# Gallus gallus Uncharacterized protein (ARID2)

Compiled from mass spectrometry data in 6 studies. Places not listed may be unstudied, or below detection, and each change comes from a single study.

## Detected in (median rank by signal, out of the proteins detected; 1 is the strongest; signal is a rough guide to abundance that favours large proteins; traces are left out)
- bursa of Fabricius (Gallus gallus with Reticuloendotheliosis virus) | rank 620 of 5600 (1 study)
- DT40 cells | rank 1900 of 5100 (2 studies, 1700 to 2100)
- chondrogenic micromass culture | rank 2200 of 5900 (1 study)
- midbrain | rank 2600 of 5800 (1 study)

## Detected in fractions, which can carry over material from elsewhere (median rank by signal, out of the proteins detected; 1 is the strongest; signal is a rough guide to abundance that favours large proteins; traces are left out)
- DT40 cells, chromatin | rank 940 of 4200 (1 study)

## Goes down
- day 15 vs day 1 of chondrogenic culture, in chondrogenic micromass cultures from chicken embryonic limb bud chondroprogenitor cells: 2.9-fold (n=3)
- day 6 vs day 1 of chondrogenic culture, in chondrogenic micromass cultures from chicken embryonic limb bud chondroprogenitor cells: 2.1-fold (n=3)

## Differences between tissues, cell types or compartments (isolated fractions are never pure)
- migrasomes (collagen) vs cell body, in Gallus gallus embryo cells: 1.7-fold lower (n=3)
- migrasomes (trypsin) vs cell body, in Gallus gallus embryo cells: 1.5-fold lower (n=2)